## CELE_R02F2.7 (Myb-binding protein 1A-like protein) in Caenorhabditis elegans

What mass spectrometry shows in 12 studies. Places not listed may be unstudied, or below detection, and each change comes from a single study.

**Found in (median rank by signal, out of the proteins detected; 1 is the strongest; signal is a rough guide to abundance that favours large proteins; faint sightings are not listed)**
- gonad; no. 900 of 2500 (1 study)
- whole animal; no. 1400 of 5000 (3 studies, 1000 to 1900)
- young adult; no. 2100 of 5200 (2 studies, 1800 to 2400)
- whole organism; no. 3200 of 4900 (2 studies, 2800 to 3600)
- whole body; no. 3500 of 5100 (3 studies, 1900 to 3500)

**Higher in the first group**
- L3 larvae (exiting dauer) vs dauer larvae — whole daf-2(e1370) mutant Caenorhabditis elegans larvae — quantified only in L3 larva (n=3)
- ncl-1 RNAi vs control RNAi at adult day 2 — whole adult Caenorhabditis elegans worms fed E. coli HT115 — 1.9-fold (n=5)
- ncl-1 RNAi vs control RNAi at adult day 6 — whole adult Caenorhabditis elegans worms fed E. coli HT115 — 1.9-fold (n=5)
- ncl-1 RNAi vs control RNAi at adult day 12 — whole adult Caenorhabditis elegans worms fed E. coli HT115 — 2.1-fold (n=5)

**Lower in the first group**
- ufd-3 mutant vs wild type — whole Caenorhabditis elegans worms — 2.3-fold (n=3)

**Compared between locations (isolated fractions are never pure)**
- gonad vs intestine, tissue pooled from five worms — Caenorhabditis elegans — 4.2-fold higher (n=4)